# trmL – tRNA (cytidine(34)-2'-O)-methyltransferase in Pseudomonas aeruginosa

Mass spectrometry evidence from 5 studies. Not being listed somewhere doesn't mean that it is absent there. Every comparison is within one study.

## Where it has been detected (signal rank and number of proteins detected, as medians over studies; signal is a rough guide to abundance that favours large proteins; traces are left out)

cultured cells	#1800 of 3800 (4 studies, 1700 to 1900)
cultured cells (Pseudomonas aeruginosa with Pseudomonas phage phiKZ)	#1800 of 3300 (1 study)

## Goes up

oxaborole-resistant mutant 5 vs wild type — Pseudomonas aeruginosa cultured in LB medium to early stationary phase — 2.8x (n=4)
oxaborole-resistant mutant 7 vs wild type — Pseudomonas aeruginosa cultured in LB medium to early stationary phase — 2.7x (n=4)
oxaborole-resistant mutant 10 vs wild type — Pseudomonas aeruginosa cultured in LB medium to early stationary phase — 3x (n=4)
oxaborole-resistant mutant 11 vs wild type — Pseudomonas aeruginosa cultured in LB medium to early stationary phase — 3.2x (n=4)